## CNB1, Calcineurin subunit B in Saccharomyces cerevisiae

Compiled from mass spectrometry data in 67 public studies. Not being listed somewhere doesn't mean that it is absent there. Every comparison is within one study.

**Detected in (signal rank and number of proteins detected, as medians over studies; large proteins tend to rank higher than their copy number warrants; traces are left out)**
• colonies: #430 of 2500 (1 study)
• cultured cells: #1300 of 3300 (58 studies, middle half 980 to 1700)
• meiotic cells: #1500 of 2600 (1 study)

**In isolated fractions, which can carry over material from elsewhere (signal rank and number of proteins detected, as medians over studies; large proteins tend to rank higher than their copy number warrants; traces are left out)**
• cultured cells, nucleus: #530 of 3300 (1 study)
• cultured cells, cytosol: #610 of 2600 (1 study)
• cultured cells, soluble fraction: #700 of 2700 (1 study)

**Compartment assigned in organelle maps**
• cytosol: yeast cells

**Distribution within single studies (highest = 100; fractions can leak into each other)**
• fractions of cultured cells: cytosol 100, 6,000 g pellet 32, 12,000 g pellet 30, 3,000 g pellet 28, down to 78,000 g pellet 9

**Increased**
• BY4741 yeast cells; NatB catalytic subunit (naa20) knockout vs wild type, both in synthetic complete medium at 30 °C: 2.5-fold (n=4)
• chromatin fraction of alpha-factor G1-arrested Saccharomyces cerevisiae cells; Zeocin vs untreated, in wild-type cells: 1.5-fold (n=3)
• Saccharomyces cerevisiae cells; 42 °C for 60 min vs 25 °C, Hsf1-depleted Msn2/4-deleted cells: 3.3-fold (n=3)
• Saccharomyces cerevisiae cells; 37 °C for 60 min vs 25 °C, Hsf1-depleted Msn2/4-deleted cells: 4.4-fold (n=3)
• Saccharomyces cerevisiae cells; Hsf1 depletion with Msn2/Msn4 deletion vs wild type, at 37 °C for 60 min: 4.4-fold (n=3)
• whole-cell homogenate of Saccharomyces cerevisiae (strain SSY122) cells grown in SCD medium; 2 ug/ml tunicamycin (3 h) vs untreated: 1.5-fold (n=3)
• haploid Saccharomyces cerevisiae cells grown in SCD medium; prior heat shock vs no heat shock, 1 h glucose starvation: 1.6-fold (n=4)

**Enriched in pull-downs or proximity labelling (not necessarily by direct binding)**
• cobalt-affinity pull-downs from UV-irradiated Saccharomyces cerevisiae W303 cells; His-Hsc82 pull-down vs untagged strain pull-down: 2-fold (n=3)
• pull-downs from Saccharomyces cerevisiae cell lysates; microcystin-LR beads (exponentially growing cells) vs empty beads: quantified only in MCLR exponential (n=3)

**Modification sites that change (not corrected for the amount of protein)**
• S145 phosphorylation (P25296): Saccharomyces cerevisiae cells grown in SD medium; 8 days of starvation vs exponential growth, both untreated: quantified only in day 8 untreated (n=3)